ycfH – Uncharacterized metal-dependent hydrolase YcfH in Escherichia coli

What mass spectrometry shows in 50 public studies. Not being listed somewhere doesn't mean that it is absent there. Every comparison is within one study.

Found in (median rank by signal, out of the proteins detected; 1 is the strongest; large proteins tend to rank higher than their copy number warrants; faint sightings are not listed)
  cultured cells (Escherichia coli with Escherichia virus T7) | rank 1000 of 2700 (1 study)
  cultured cells | rank 1000 of 1900 (43 studies, middle half 740 to 1200)
  cultured cells (Escherichia coli with Escherichia phage hildybeyeler) | rank 1100 of 2400 (1 study)
  cultured cells (Escherichia coli with Piromyces finnis) | rank 940 of 1600 (1 study)
  biofilm | rank 1300 of 2400 (1 study)

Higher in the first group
  periplasmic hGH production (OmpA signal peptide) vs empty vector — Escherichia coli W3110 Δrha cells carrying a rhamnose-inducible expression vector, grown in LB — quantified only in OmpA-hGH (n=3)
  aerobic vs anaerobic growth, wild type — uropathogenic Escherichia coli CFT073 cells grown in MOPS glucose minimal medium — 1.7x (n=3)
  aerobic vs anaerobic growth, wild type — Escherichia coli K-12 MG1655 cells grown in MOPS glucose minimal medium — 1.7x (n=3)
  5x rnpA49 amplification vs rnpA49 parent, both at 40 C — Escherichia coli K-12 MG1655 cultures — 1.4x (n=2)
  EPEC-1 infection (2 h) vs uninfected — human SNU-C5 colorectal cancer cells — 7.2x (n=2)
  EPEC-2 infection (2 h) vs uninfected — human SNU-C5 colorectal cancer cells — 5.7x (n=2)
  EPEC-1 TirAA infection (2 h) vs uninfected — human SNU-C5 colorectal cancer cells — 8.6x (n=2)

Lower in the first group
  hfq deletion vs wild type — Escherichia coli K-12 MG1655 cells grown in Gutnick minimal medium and nitrogen-starved for 24 h — 1.8x (n=3)
  stationary phase (22 h) vs exponential phase (3 h) — Escherichia coli BLR(DE3) cells grown in Luria Bertani broth — 3.4x (n=5)

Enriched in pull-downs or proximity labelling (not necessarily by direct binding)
  Resc4 pull-down vs column without bait — soluble lysate of Escherichia coli on Ni-NTA columns — 4.4x (n=2)
  DXPS-ABP 1 adduct pull-down vs biotin control — pull-downs from Escherichia coli MG1655 lysate with immobilized DXPS-ABP 1 adducts — 2.7x (n=3, technical repeats)